Caenorhabditis elegans C14C6.5 (ShKT domain-containing protein)

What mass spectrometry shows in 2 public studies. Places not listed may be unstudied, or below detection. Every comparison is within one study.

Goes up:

- whole L1 larvae of Caenorhabditis elegans (wild type N2) | UV-B (60 mJ/cm2, 6 h) vs mock treatment | 7.4-fold (n=5)
- whole L1 larvae of Caenorhabditis elegans lin-52(n771) mutants | UV-B (60 mJ/cm2, 6 h) vs mock treatment | 5.3-fold (n=5)
- whole adult C. elegans worms | day 5 vs day 1 of adulthood, wild type | 4.6-fold (n=4)
- whole adult C. elegans worms | day 15 vs day 1 of adulthood, wild type | 8.7-fold (n=4)